Title: P0474G09.113 (Eukaryotic translation initiation factor 3 subunit C) in Oryza sativa

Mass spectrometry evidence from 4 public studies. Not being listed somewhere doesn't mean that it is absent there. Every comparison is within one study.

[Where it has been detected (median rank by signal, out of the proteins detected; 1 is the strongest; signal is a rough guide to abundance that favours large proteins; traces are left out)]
- seed: #570 of 6000 (1 study)
- leaf: #1100 of 7700 (2 studies, 550 to 1700)
- cultured cells: #970 of 1900 (1 study)

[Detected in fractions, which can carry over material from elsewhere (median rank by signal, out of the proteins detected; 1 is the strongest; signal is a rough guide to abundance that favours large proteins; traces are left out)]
- leaf, plasma membrane: #250 of 2000 (1 study)